# Myelin-oligodendrocyte glycoprotein (MOG), Macaca mulatta

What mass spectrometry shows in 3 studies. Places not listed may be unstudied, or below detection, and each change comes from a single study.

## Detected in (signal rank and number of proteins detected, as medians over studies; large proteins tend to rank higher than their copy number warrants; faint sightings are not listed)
hippocampus	rank 38 of 5800 (1 study)
hypothalamus	rank 42 of 6100 (1 study)
supramarginal gyrus	rank 120 of 6200 (1 study)
superior temporal gyrus	rank 220 of 6000 (1 study)
dorsolateral prefrontal cortex	rank 110 of 1100 (1 study)
frontal pole	rank 320 of 6000 (1 study)
primary visual cortex	rank 190 of 1200 (1 study)
entorhinal cortex	rank 310 of 1300 (1 study)
cerebrospinal fluid	rank 430 of 750 (1 study)